## Decellularized colon extracellular matrix in mice with DSS colitis at day 10 versus healthy mice (rows 1–216 of 865)

Dextran sodium sulfate (DSS) in drinking water damages the colonic epithelium and causes acute colitis in mice, a widely used model of ulcerative colitis. Colons were taken at day 10 of the DSS model and from healthy mice, decellularized to leave the extracellular matrix scaffold, and analysed by label-free mass spectrometry. Any differences therefore reflect the matrix and whatever cell-derived proteins stay bound to it after inflammation.

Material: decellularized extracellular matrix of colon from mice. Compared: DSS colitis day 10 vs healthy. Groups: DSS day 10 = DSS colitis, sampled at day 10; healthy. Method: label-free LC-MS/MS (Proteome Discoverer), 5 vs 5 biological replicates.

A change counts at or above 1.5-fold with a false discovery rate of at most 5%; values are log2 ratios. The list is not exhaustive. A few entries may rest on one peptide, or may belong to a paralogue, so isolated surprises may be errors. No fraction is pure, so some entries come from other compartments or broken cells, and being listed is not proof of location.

Of 5576 proteins tested, 436 were higher and 429 lower in “DSS day 10” than in “healthy”.

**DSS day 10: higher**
• Olfm4 – Olfactomedin-4  +6.0, q=0.0001
• Mmp9 – Matrix metalloproteinase-9  +4.9, q=0.0006
• Acod1 – Cis-aconitate decarboxylase  +4.9, q=0.0007
• Mmp10 – Stromelysin-2  +4.6, q=0.004
• Ctsg – Cathepsin G  +3.8, q=0.0004
• Cep55 – Centrosomal protein of 55 kDa  +3.5, q=0.0007
• Itih4 – Inter alpha-trypsin inhibitor, heavy chain 4  +3.3, q=0.01
• Set – Protein SET  +3.3, q=0.02
• Siglec1 – Sialoadhesin  +3.3, q=0.0009
• Mtdh – Protein LYRIC  +3.2, q=0.02
• Isg15 – Ubiquitin-like protein ISG15  +3.1, q=2e-05
• Bst1 – ADP-ribosyl cyclase/cyclic ADP-ribose hydrolase 2  +3.1, q=0.003
• Igfbp5 – Insulin-like growth factor-binding protein 5  +3.0, q=0.002
• F2 – Prothrombin  +3.0, q=0.0008
• Grem1 – Gremlin-1  +2.9, q=0.001
• Shmt2 – Serine hydroxymethyltransferase, mitochondrial  +2.8, q=0.04
• Dffb – DNA fragmentation factor subunit beta  +2.8, q=0.0005
• Serpind1 – Heparin cofactor 2  +2.8, q=0.01
• S100a9 – Protein S100-A9  +2.7, q=0.001
• Plscr1 – Phospholipid scramblase 1  +2.6, q=0.001
• Tgs1 – Trimethylguanosine synthase  +2.6, q=0.0005
• Tk1 – Thymidine kinase, cytosolic  +2.5, q=0.004
• Serpinf2 – Alpha-2-antiplasmin  +2.5, q=0.01
• Hrg – Histidine-rich glycoprotein  +2.5, q=0.001
• Lox – Protein-lysine 6-oxidase  +2.5, q=0.0009
• Ctsc – Dipeptidyl peptidase 1  +2.5, q=0.03
• Sgta – Small glutamine-rich tetratricopeptide repeat-containing protein alpha  +2.4, q=0.001
• Icam1 – Intercellular adhesion molecule 1  +2.4, q=0.02
• Ccdc3 – Coiled-coil domain-containing protein 3  +2.4, q=0.0003
• Fgb – Fibrinogen beta chain  +2.4, q=0.002
• Nos2 – Nitric oxide synthase, inducible  +2.4, q=0.02
• Kif2c – Kinesin-like protein KIF2C  +2.3, q=0.003
• Kif20a – Kinesin-like protein KIF20A  +2.3, q=0.006
• Bcl3 – B-cell lymphoma 3 protein homolog  +2.3, q=0.006
• Mastl – Serine/threonine-protein kinase greatwall  +2.2, q=0.0005
• Plg – Plasminogen  +2.2, q=0.0005
• Rab44 – Ras-related protein Rab-44  +2.2, q=0.008
• Riok1 – Serine/threonine-protein kinase RIO1  +2.2, q=0.0005
• Serpinc1 – Antithrombin-III  +2.2, q=0.001
• Irf7 – Interferon regulatory factor 7  +2.1, q=0.003
• Etv3 – ETS translocation variant 3  +2.1, q=0.04
• F10 – Coagulation factor X  +2.1, q=0.01
• Kif15 – Kinesin-like protein KIF15  +2.1, q=0.02
• Map3k21 – Mitogen-activated protein kinase kinase kinase 21  +2.1, q=0.01
• Blk – Tyrosine-protein kinase Blk  +2.1, q=0.005
• Fga – Fibrinogen alpha chain  +2.0, q=0.003
• Mbl2 – Mannose-binding protein C  +2.0, q=0.02
• Phf11 – PHD finger protein 11  +2.0, q=0.003
• Il33 – Interleukin-33  +2.0, q=0.002
• Tenm3 – Teneurin-3  +2.0, q=0.02
• Thbs1 – Thrombospondin-1  +2.0, q=0.0006
• Chtop – Chromatin target of PRMT1 protein  +2.0, q=0.003
• Iigp1 – Interferon-inducible GTPase 1  +2.0, q=0.02
• Cela2a – Chymotrypsin-like elastase family member 2A  +1.9, q=0.04
• Stau2 – Double-stranded RNA-binding protein Staufen homolog 2  +1.9, q=0.003
• Ercc6l – DNA excision repair protein ERCC-6-like  +1.9, q=0.007
• Alpl – Alkaline phosphatase, tissue-nonspecific isozyme  +1.9, q=0.0004
• Rad51 – DNA repair protein RAD51 homolog 1  +1.9, q=0.02
• Dicer1 – Endoribonuclease Dicer  +1.9, q=0.02
• Ergic1 – Endoplasmic reticulum-Golgi intermediate compartment protein 1  +1.9, q=0.003
• Hspd1 – 60 kDa heat shock protein, mitochondrial  +1.9, q=0.02
• Fus – RNA-binding protein FUS  +1.9, q=0.009
• Olfml3 – Olfactomedin-like protein 3  +1.8, q=0.004
• Mmp8 – Neutrophil collagenase  +1.8, q=0.003
• Tex2 – Testis-expressed protein 2  +1.8, q=0.04
• Mmp2 – 72 kDa type IV collagenase  +1.8, q=0.01
• Fgr – Tyrosine-protein kinase Fgr  +1.8, q=0.0005
• Runx2 – Runt-related transcription factor 2  +1.8, q=0.05
• Trip13 – Pachytene checkpoint protein 2 homolog  +1.8, q=0.008
• Epn2 – Epsin-2  +1.8, q=0.003
• Lcp1 – Plastin-2  +1.8, q=0.0006
• Ncaph – Condensin complex subunit 2  +1.7, q=0.03
• Kng1 – Kininogen-1  +1.7, q=0.004
• Nek6 – Serine/threonine-protein kinase Nek6  +1.7, q=0.0004
• Steap4 – Metalloreductase STEAP4  +1.7, q=0.0009
• Mpo – Myeloperoxidase  +1.7, q=0.005
• Snx10 – Sorting nexin-10  +1.7, q=0.02
• Mlkl – Mixed lineage kinase domain-like protein  +1.7, q=0.03
• Dnajc21 – DnaJ homolog subfamily C member 21  +1.7, q=0.04
• Snapin – SNARE-associated protein Snapin  +1.7, q=0.02
• Obsl1 – Obscurin-like protein 1  +1.7, q=0.01
• Sfrp1 – Secreted frizzled-related protein 1  +1.6, q=0.03
• Jun – Transcription factor Jun  +1.6, q=0.05
• Ifit1 – Antiviral innate immune response effector IFIT1  +1.6, q=0.0003
• Sbno2 – Protein strawberry notch homolog 2  +1.6, q=0.01
• Steap2 – Metalloreductase STEAP2  +1.6, q=0.04
• Snrnp40 – U5 small nuclear ribonucleoprotein 40 kDa protein  +1.6, q=0.03
• Pik3ap1 – Phosphoinositide 3-kinase adapter protein 1  +1.6, q=0.005
• Kif11 – Kinesin-like protein KIF11  +1.6, q=0.02
• Skap2 – Src kinase-associated phosphoprotein 2  +1.6, q=0.007
• Xaf1 – XIAP-associated factor 1  +1.6, q=0.004
• Apobec3 – DNA dC->dU-editing enzyme APOBEC-3  +1.6, q=0.0006
• Trim59 – Tripartite motif-containing protein 59  +1.6, q=0.02
• Fgg – Fibrinogen gamma chain  +1.6, q=0.004
• Oga – Protein O-GlcNAcase  +1.6, q=0.003
• Vav3 – Guanine nucleotide exchange factor VAV3  +1.6, q=0.001
• H2-Q8 – H-2 class I histocompatibility antigen, Q8 alpha chain  +1.5, q=0.008
• Tifa – TRAF-interacting protein with FHA domain-containing protein A  +1.5, q=0.006
• Igfbp4 – Insulin-like growth factor-binding protein 4  +1.5, q=0.04

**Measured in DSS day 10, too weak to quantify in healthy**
• Abhd16b – ABHD16B  5/5 replicates
• Cd5l – CD5 antigen-like  5/5 replicates
• Cemip – Cell migration-inducing and hyaluronan-binding protein  5/5 replicates
• Kdm8 – Bifunctional peptidase and arginyl-hydroxylase JMJD5  5/5 replicates
• Eif2ak3 – Eukaryotic translation initiation factor 2-alpha kinase 3  4/5 replicates
• Junb – Transcription factor JunB  5/5 replicates
• Elf4 – ETS-related transcription factor Elf-4  5/5 replicates
• Wdr62 – WD repeat-containing protein 62  4/5 replicates

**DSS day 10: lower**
• Clca1 – Calcium-activated chloride channel regulator 1  -4.5, q=0.002
• Retnlb – Resistin-like beta  -4.4, q=0.0001
• Asah1 – Acid ceramidase  -3.7, q=0.003
• Itln1 – Intelectin-1a  -3.4, q=0.004
• Tenm4 – Teneurin-4  -3.3, q=0.002
• Gpr15lg – Protein GPR15LG  -3.2, q=0.001
• Ccl6 – C-C motif chemokine 6  -3.0, q=0.0008
• Inhbe – Inhibin beta E chain  -3.0, q=0.002
• C1galt1 – Glycoprotein-N-acetylgalactosamine 3-beta-galactosyltransferase 1  -3.0, q=0.009
• Aoc1 – Diamine oxidase [copper-containing]  -3.0, q=0.001
• Atp5mg – ATP synthase F(0) complex subunit g, mitochondrial  -3.0, q=0.01
• Klk1 – Kallikrein-1  -2.9, q=0.004
• Ephx1 – Epoxide hydrolase 1  -2.9, q=0.003
• Derl3 – Derlin-3  -2.8, q=0.004
• Hapln1 – Hyaluronan and proteoglycan link protein 1  -2.8, q=0.01
• Enpp6 – Glycerophosphocholine cholinephosphodiesterase ENPP6  -2.8, q=0.002
• Nr1d1 – Nuclear receptor subfamily 1 group D member 1  -2.8, q=0.001
• Ccl28 – C-C motif chemokine 28  -2.8, q=0.0003
• Hid1 – Protein HID1  -2.7, q=0.03
• Msh5 – MutS protein homolog 5  -2.7, q=0.001
• Zc3h12a – Endoribonuclease ZC3H12A  -2.6, q=0.02
• Tpm2 – Tropomyosin beta chain  -2.6, q=0.0005
• Atp5pd – ATP synthase peripheral stalk subunit d, mitochondrial  -2.5, q=0.0007
• Itga8 – Integrin alpha-8  -2.5, q=0.0007
• Scp2 – Sterol carrier protein 2  -2.5, q=0.02
• Herpud1 – Homocysteine-responsive endoplasmic reticulum-resident ubiquitin-like domain member 1 protein  -2.5, q=0.02
• Adcy5 – Adenylate cyclase type 5  -2.5, q=0.003
• Ipo9 – Importin-9  -2.5, q=0.01
• Lamc3 – Laminin subunit gamma-3  -2.5, q=0.008
• Calu – Calumenin  -2.5, q=0.007
• Carf – Calcium-responsive transcription factor  -2.4, q=0.001
• Muc2 – Mucin-2  -2.4, q=0.01
• Klhdc8a – Kelch domain-containing protein 8A  -2.3, q=0.01
• Hsd11b2 – 11-beta-hydroxysteroid dehydrogenase type 2  -2.3, q=0.005
• Praf2 – PRA1 family protein 2  -2.3, q=0.01
• Thbs4 – Thrombospondin-4  -2.3, q=0.0004
• Specc1 – Cytospin-B  -2.3, q=0.04
• Atp5mf – ATP synthase F(0) complex subunit f, mitochondrial  -2.2, q=0.0009
• Btn2a2 – Butyrophilin subfamily 2 member A2  -2.2, q=0.002
• Clec10a – C-type lectin domain family 10 member A  -2.2, q=0.0006
• Rtn4 – Reticulon-4  -2.1, q=0.04
• Pamr1 – Inactive serine protease PAMR1  -2.1, q=0.01
• Sec61a1 – Protein transport protein Sec61 subunit alpha isoform 1  -2.1, q=0.01
• Ttn – Titin  -2.1, q=0.04
• Scg2 – Secretogranin-2  -2.1, q=0.003
• Rps27l – Small ribosomal subunit protein eS27-like  -2.1, q=0.0005
• Gstt2 – Glutathione S-transferase theta-2  -2.1, q=0.005
• Atp1b1 – Sodium/potassium-transporting ATPase subunit beta-1  -2.1, q=0.007
• Rab6b – Ras-related protein Rab-6B  -2.1, q=0.005
• Nudt6 – Nucleoside diphosphate-linked moiety X motif 6  -2.0, q=0.002
• Smtn – Smoothelin  -2.0, q=0.0009
• Ankrd52 – Serine/threonine-protein phosphatase 6 regulatory ankyrin repeat subunit C  -2.0, q=0.004
• Agr2 – Anterior gradient protein 2 homolog  -2.0, q=0.04
• Wwp1 – NEDD4-like E3 ubiquitin-protein ligase WWP1  -2.0, q=0.006
• D2hgdh – D-2-hydroxyglutarate dehydrogenase, mitochondrial  -2.0, q=0.04
• Atic – Bifunctional purine biosynthesis protein ATIC  -2.0, q=0.007
• Prkaa2 – 5'-AMP-activated protein kinase catalytic subunit alpha-2  -2.0, q=0.003
• Fn3krp – Ketosamine-3-kinase  -1.9, q=0.007
• Nrbp2 – Nuclear receptor-binding protein 2  -1.9, q=0.002
• Fmo2 – Dimethylaniline monooxygenase [N-oxide-forming] 2  -1.9, q=0.001
• Spr – Sepiapterin reductase  -1.9, q=0.02
• Mrps14 – Small ribosomal subunit protein uS14m  -1.9, q=0.03
• Nipsnap2 – Protein NipSnap homolog 2  -1.9, q=0.03
• Xylt1 – Xylosyltransferase 1  -1.9, q=0.01
• Eeig2 – EEIG family member 2  -1.9, q=0.001
• Taf6 – Transcription initiation factor TFIID subunit 6  -1.8, q=0.02
• Ptdss1 – Phosphatidylserine synthase 1  -1.8, q=0.01
• Dmpk – Myotonin-protein kinase  -1.8, q=0.003
• Mfge8 – Lactadherin  -1.8, q=0.04
• Anpep – Aminopeptidase N  -1.8, q=0.01
• Taco1 – Translational activator of cytochrome c oxidase 1  -1.8, q=0.02
• Entpd2 – Ectonucleoside triphosphate diphosphohydrolase 2  -1.8, q=0.007
• Rrn3 – RNA polymerase I-specific transcription initiation factor RRN3  -1.8, q=0.003
• Prkcq – Protein kinase C theta type  -1.8, q=0.002
• Arl6ip6 – ADP-ribosylation factor-like protein 6-interacting protein 6  -1.8, q=0.001
• Ndufs8 – NADH dehydrogenase [ubiquinone] iron-sulfur protein 8, mitochondrial  -1.8, q=0.02
• Q8CDN1 – Uncharacterized protein C3orf20 homolog  -1.8, q=0.02
• Slc24a3 – Sodium/potassium/calcium exchanger 3  -1.8, q=0.03
• Vkorc1l1 – Vitamin K epoxide reductase complex subunit 1-like protein 1  -1.8, q=0.02
• Slc25a4 – ADP/ATP translocase 1  -1.8, q=0.003
• Tnfsf13 – Tumor necrosis factor ligand superfamily member 13  -1.8, q=0.002
• Hook2 – Protein Hook homolog 2  -1.8, q=0.0009
• Ccr10 – C-C chemokine receptor type 10  -1.8, q=0.01
• Pard3b – Partitioning defective 3 homolog B  -1.7, q=0.007
• Dhx32 – Putative pre-mRNA-splicing factor ATP-dependent RNA helicase DHX32  -1.7, q=0.01
• Alg10b – Dol-P-Glc:Glc(2)Man(9)GlcNAc(2)-PP-Dol alpha-1,2-glucosyltransferase  -1.7, q=0.02
• Q8C3W1 – Uncharacterized protein C1orf198 homolog  -1.7, q=0.02
• Klf4 – Krueppel-like factor 4  -1.7, q=0.04
• Rims1 – Regulating synaptic membrane exocytosis protein 1  -1.7, q=0.01
• Gnpnat1 – Glucosamine 6-phosphate N-acetyltransferase  -1.7, q=0.02
• C1qbp – Complement component 1 Q subcomponent-binding protein, mitochondrial  -1.7, q=0.02
• Smndc1 – Survival of motor neuron-related-splicing factor 30  -1.7, q=0.004
• Cd74 – H-2 class II histocompatibility antigen gamma chain  -1.7, q=0.03
• Wnk2 – Serine/threonine-protein kinase WNK2  -1.7, q=0.01
• Ogn – Mimecan  -1.7, q=0.009
• Hhip – Hedgehog-interacting protein  -1.7, q=0.05
• Mgst3 – Glutathione S-transferase 3, mitochondrial  -1.7, q=0.01
• Ndufa13 – NADH dehydrogenase [ubiquinone] 1 alpha subcomplex subunit 13  -1.7, q=0.02
• Cdh17 – Cadherin-17  -1.7, q=0.02

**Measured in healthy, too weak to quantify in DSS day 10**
• Atp5mj – ATP synthase F(0) complex subunit j, mitochondrial  5/5 replicates
• Ube2j1 – Ubiquitin-conjugating enzyme E2 J1  4/5 replicates
• Rab11fip4 – Rab11 family-interacting protein 4  5/5 replicates
• Mtatp8 – ATP synthase F(0) complex subunit 8  5/5 replicates
• Klf13 – Krueppel-like factor 13  4/5 replicates
• Tmem33 – Transmembrane protein 33  4/5 replicates
• Eps8l3 – Epidermal growth factor receptor kinase substrate 8-like protein 3  4/5 replicates
• Adgrv1 – Adhesion G-protein coupled receptor V1  4/5 replicates
• Man1a1 – Mannosyl-oligosaccharide 1,2-alpha-mannosidase IA  5/5 replicates
• Selenoo – Protein adenylyltransferase SelO, mitochondrial  5/5 replicates

Inflammation and tissue-remodelling proteins rise sharply: the matrix metalloproteinases Mmp9 and Mmp10, neutrophil cathepsin G and S100-A9, the macrophage enzyme Acod1, interferon-induced Isg15, and the epithelial stem and regeneration marker Olfm4. Plasma proteins such as prothrombin, Itih4, heparin cofactor 2 and histidine-rich glycoprotein also increase, which fits leakage of plasma into inflamed tissue. Goblet-cell products (Clca1, Retnlb, Itln1) fall steeply, consistent with epithelial damage and loss of goblet cells during colitis.